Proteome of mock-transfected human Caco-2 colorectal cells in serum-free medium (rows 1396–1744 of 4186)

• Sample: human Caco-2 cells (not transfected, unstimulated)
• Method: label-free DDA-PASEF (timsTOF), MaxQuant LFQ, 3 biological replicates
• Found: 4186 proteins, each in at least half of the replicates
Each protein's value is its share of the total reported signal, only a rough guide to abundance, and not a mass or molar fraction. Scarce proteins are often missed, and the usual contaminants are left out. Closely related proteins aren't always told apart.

1396. H3C15/H3-4/H3-3A/… — 0.013%
1397. SCFD1 — 0.013%
1398. CHDH — 0.013%
1399. DNAJC2 — 0.013%
1400. PSMG2 — 0.013%
1401. PLCB3 — 0.013%
1402. SMARCC1 — 0.013%
1403. PHPT1 — 0.013%
1404. ZW10 — 0.013%
1405. NELFB — 0.013%
1406. ANKRD17 — 0.013%
1407. HSBP1 — 0.013%
1408. DNMT1 — 0.013%
1409. GET3 — 0.013%
1410. SH3BGRL2 — 0.013%
1411. KLC1 — 0.013%
1412. PPP1R2/PPP1R2B — 0.013%
1413. SF3B5 — 0.013%
1414. HMGA1 — 0.013%
1415. SUPT6H — 0.013%
1416. KIF21A — 0.013%
1417. PPP2R2A — 0.012%
1418. H1-10 — 0.012%
1419. COPS6 — 0.012%
1420. DCTN1 — 0.012%
1421. ARFIP1 — 0.012%
1422. EIF2AK2 — 0.012%
1423. DLAT — 0.012%
1424. MAD2L1 — 0.012%
1425. ZC3HAV1 — 0.012%
1426. ECPAS — 0.012%
1427. GORASP2 — 0.012%
1428. RNF114 — 0.012%
1429. IRF2BP2 — 0.012%
1430. AARSD1 — 0.012%
1431. GPS1 — 0.012%
1432. USP39 — 0.012%
1433. FN3K — 0.012%
1434. MRRF — 0.012%
1435. NUCB1 — 0.012%
1436. LSS — 0.012%
1437. PPP2R1B — 0.012%
1438. PFAS — 0.012%
1439. NT5C2 — 0.012%
1440. TP53RK — 0.012%
1441. HBS1L — 0.012%
1442. PKP2 — 0.012%
1443. PFKFB2 — 0.012%
1444. ADISSP — 0.012%
1445. CUL4B — 0.012%
1446. LMNB1 — 0.012%
1447. FAM107B — 0.012%
1448. GLG1 — 0.012%
1449. STAT3 — 0.012%
1450. TTC27 — 0.012%
1451. TNKS1BP1 — 0.012%
1452. ARL8B — 0.012%
1453. THEM6 — 0.012%
1454. ERAP1 — 0.012%
1455. ELAC2 — 0.012%
1456. PTPA — 0.012%
1457. GPD2 — 0.012%
1458. DDX23 — 0.012%
1459. ERGIC1 — 0.012%
1460. CPOX — 0.012%
1461. PITRM1 — 0.012%
1462. SORBS1 — 0.012%
1463. LYAR — 0.012%
1464. DDX18 — 0.012%
1465. UBA6 — 0.012%
1466. M6PR — 0.012%
1467. GMPR2 — 0.012%
1468. ARHGEF1 — 0.012%
1469. PEX5 — 0.012%
1470. RETREG3 — 0.012%
1471. ACADSB — 0.012%
1472. RAE1 — 0.012%
1473. DBN1 — 0.012%
1474. CRABP1 — 0.012%
1475. GSR — 0.012%
1476. THYN1 — 0.012%
1477. GFM1 — 0.012%
1478. PDHB — 0.012%
1479. PGM1 — 0.012%
1480. PABPC4 — 0.012%
1481. TCERG1 — 0.012%
1482. ADNP — 0.012%
1483. JUP — 0.012%
1484. SEPTIN10 — 0.012%
1485. MYO6 — 0.012%
1486. USP22 — 0.012%
1487. GLOD4 — 0.012%
1488. SOD1 — 0.012%
1489. CUL2 — 0.012%
1490. RNF40 — 0.012%
1491. TIAL1 — 0.012%
1492. ATOX1 — 0.012%
1493. ASPH — 0.012%
1494. S100A13 — 0.012%
1495. MYOF — 0.012%
1496. AIP — 0.012%
1497. PRTFDC1 — 0.012%
1498. UMPS — 0.012%
1499. NIP7 — 0.012%
1500. COPZ1 — 0.012%
1501. SF3A2 — 0.012%
1502. CFDP1 — 0.012%
1503. RAB3B — 0.012%
1504. SPINT2 — 0.012%
1505. GAPVD1 — 0.012%
1506. PSMF1 — 0.012%
1507. PMPCA — 0.011%
1508. PHB2 — 0.011%
1509. DDX42 — 0.011%
1510. FADD — 0.011%
1511. SMC3 — 0.011%
1512. PES1 — 0.011%
1513. RRM2 — 0.011%
1514. NADSYN1 — 0.011%
1515. LCLAT1 — 0.011%
1516. TGOLN2 — 0.011%
1517. DCUN1D5 — 0.011%
1518. LMAN1 — 0.011%
1519. XPO7 — 0.011%
1520. SMNDC1 — 0.011%
1521. TACO1 — 0.011%
1522. RFC5 — 0.011%
1523. YAP1 — 0.011%
1524. RO60 — 0.011%
1525. SSRP1 — 0.011%
1526. TSNAX — 0.011%
1527. DYNLRB1 — 0.011%
1528. MKI67 — 0.011%
1529. NUP43 — 0.011%
1530. S100A16 — 0.011%
1531. GRWD1 — 0.011%
1532. WDR12 — 0.011%
1533. PBDC1 — 0.011%
1534. RIC8A — 0.011%
1535. SNX3 — 0.011%
1536. TXNDC17 — 0.011%
1537. NOP14 — 0.011%
1538. PAK1 — 0.011%
1539. STX7 — 0.011%
1540. S100A6 — 0.011%
1541. AKAP8L — 0.011%
1542. STK4 — 0.011%
1543. ARFGEF2 — 0.011%
1544. AP3M1 — 0.011%
1545. RNMT — 0.011%
1546. MSMO1 — 0.011%
1547. CUTA — 0.011%
1548. AP2B1 — 0.011%
1549. UBFD1 — 0.011%
1550. PRRC1 — 0.011%
1551. NIBAN2 — 0.011%
1552. THOP1 — 0.011%
1553. STK10 — 0.011%
1554. NUP85 — 0.011%
1555. EXOSC7 — 0.011%
1556. GSTM3 — 0.011%
1557. RSU1 — 0.011%
1558. VPS4B — 0.011%
1559. PDZK1/PDZK1P1 — 0.011%
1560. NUFIP2 — 0.011%
1561. ATP6V1H — 0.011%
1562. DTD1 — 0.011%
1563. PUS1 — 0.011%
1564. ATL2 — 0.011%
1565. ARPC1A — 0.011%
1566. PPP2R5E — 0.011%
1567. HUWE1 — 0.011%
1568. ERC1 — 0.011%
1569. EHD4 — 0.011%
1570. ACADM — 0.011%
1571. FIP1L1 — 0.011%
1572. PCYT1A — 0.011%
1573. ADI1 — 0.011%
1574. HNRNPUL2 — 0.011%
1575. CLPTM1 — 0.011%
1576. YKT6 — 0.011%
1577. PPIF — 0.011%
1578. CKS1B — 0.011%
1579. POLDIP3 — 0.011%
1580. HDAC2 — 0.011%
1581. AURKA — 0.011%
1582. CDK2 — 0.011%
1583. GBF1 — 0.011%
1584. SRSF7 — 0.011%
1585. NSF — 0.011%
1586. LAMA5 — 0.011%
1587. ACOT2/ACOT1 — 0.011%
1588. POLR2H — 0.011%
1589. RAP1GDS1 — 0.011%
1590. SMARCA4 — 0.011%
1591. BCR — 0.011%
1592. RHPN2 — 0.011%
1593. CNPY3 — 0.011%
1594. TUBGCP2 — 0.011%
1595. CDK5 — 0.011%
1596. SYMPK — 0.011%
1597. PPID — 0.011%
1598. GNL1 — 0.011%
1599. TMX2 — 0.011%
1600. REXO2 — 0.011%
1601. ABCD3 — 0.011%
1602. CDC123 — 0.011%
1603. MSH2 — 0.011%
1604. SRSF6 — 0.011%
1605. KLC4 — 0.011%
1606. PDPR — 0.011%
1607. CIAPIN1 — 0.011%
1608. SRRM2 — 0.011%
1609. DNAJC3 — 0.011%
1610. GATD3 — 0.011%
1611. RAB35 — 0.011%
1612. WDFY1 — 0.011%
1613. TNS3 — 0.011%
1614. ATP2B1 — 0.011%
1615. TYMS — 0.011%
1616. NIF3L1 — 0.011%
1617. CPNE3 — 0.011%
1618. ABHD14B — 0.011%
1619. TATDN1 — 0.011%
1620. UTP4 — 0.011%
1621. CSNK1A1/CSNK1A1L — 0.011%
1622. PDE4DIP — 0.011%
1623. LIG1 — 0.011%
1624. HLTF — 0.011%
1625. LRRFIP1 — 0.011%
1626. GDI1 — 0.01%
1627. SRPRA — 0.01%
1628. ACOT9 — 0.01%
1629. VPS26B — 0.01%
1630. DDX54 — 0.01%
1631. HEBP2 — 0.01%
1632. BUD23 — 0.01%
1633. AP3D1 — 0.01%
1634. ARFIP2 — 0.01%
1635. PTPN11 — 0.01%
1636. SPTLC2 — 0.01%
1637. RBM3 — 0.01%
1638. PPP4C — 0.01%
1639. CDK11B/CDK11A — 0.01%
1640. COASY — 0.01%
1641. LARP4B — 0.01%
1642. NAA25 — 0.01%
1643. RAB3GAP1 — 0.01%
1644. MAPK14 — 0.01%
1645. CAPNS1 — 0.01%
1646. AKR1C1 — 0.01%
1647. EXOC8 — 0.01%
1648. PSMD10 — 0.01%
1649. TJAP1 — 0.01%
1650. CTSZ — 0.01%
1651. PIP4K2C — 0.01%
1652. SERPINA3 — 0.01%
1653. COPS8 — 0.01%
1654. GCDH — 0.01%
1655. UBXN4 — 0.01%
1656. CNOT1 — 0.01%
1657. ZC3HAV1L — 0.01%
1658. USP9X — 0.01%
1659. RAP1B/RAP1BL — 0.01%
1660. ANXA6 — 0.01%
1661. SNX1 — 0.01%
1662. PLPBP — 0.01%
1663. RASAL2 — 0.01%
1664. NT5DC1 — 0.01%
1665. OXSR1 — 0.01%
1666. CIRBP — 0.01%
1667. AP1S3 — 0.01%
1668. EPB41L1 — 0.01%
1669. SNU13 — 0.01%
1670. HTATSF1 — 0.01%
1671. PAAF1 — 0.01%
1672. FYCO1 — 0.01%
1673. FERMT1 — 0.01%
1674. UBA5 — 0.01%
1675. SBNO1 — 0.01%
1676. GRB2 — 0.01%
1677. GTPBP1 — 0.01%
1678. DDT/DDTL — 0.01%
1679. ATP1B1 — 0.0099%
1680. GALNT3 — 0.0099%
1681. ECHDC1 — 0.0099%
1682. TRNT1 — 0.0099%
1683. U2SURP — 0.0099%
1684. RNGTT — 0.0099%
1685. CYB5A — 0.0099%
1686. LARS2 — 0.0099%
1687. BCAT2 — 0.0099%
1688. FDX1 — 0.0099%
1689. PANK4 — 0.0098%
1690. RAB3GAP2 — 0.0098%
1691. APLP2 — 0.0098%
1692. SEC63 — 0.0098%
1693. CST3 — 0.0098%
1694. TIA1 — 0.0098%
1695. SERPINB6 — 0.0098%
1696. ELOB — 0.0098%
1697. TMEM214 — 0.0098%
1698. RPP30 — 0.0098%
1699. NUP107 — 0.0098%
1700. ARL6IP1 — 0.0098%
1701. AP1M2 — 0.0098%
1702. THOC3 — 0.0098%
1703. NDUFS2 — 0.0097%
1704. TMOD3 — 0.0097%
1705. AACS — 0.0097%
1706. NELFE — 0.0097%
1707. NDUFA4 — 0.0097%
1708. MOB4 — 0.0097%
1709. SCML2 — 0.0097%
1710. MTHFD1L — 0.0097%
1711. HELLS — 0.0097%
1712. TIMM13 — 0.0096%
1713. MLEC — 0.0096%
1714. CHMP1A — 0.0096%
1715. USP10 — 0.0096%
1716. PRKCI — 0.0096%
1717. TRMT6 — 0.0096%
1718. ALG1 — 0.0096%
1719. THUMPD1 — 0.0095%
1720. EPB41L2 — 0.0095%
1721. LGALS2 — 0.0095%
1722. GATAD2A — 0.0095%
1723. LEO1 — 0.0095%
1724. RALB — 0.0095%
1725. HMGCL — 0.0095%
1726. VPS25 — 0.0095%
1727. AKR1B1 — 0.0095%
1728. STXBP2 — 0.0095%
1729. UCHL5 — 0.0095%
1730. DNPEP — 0.0095%
1731. GNB1 — 0.0095%
1732. TMEM33 — 0.0094%
1733. AP2S1 — 0.0094%
1734. PSAT1 — 0.0094%
1735. STOML2 — 0.0094%
1736. HNRNPDL — 0.0094%
1737. STAM — 0.0094%
1738. RPL26L1 — 0.0094%
1739. HSPA14 — 0.0094%
1740. RABGGTA — 0.0094%
1741. TNPO3 — 0.0094%
1742. ENDOD1 — 0.0094%
1743. PUS7 — 0.0094%
1744. POLB — 0.0094%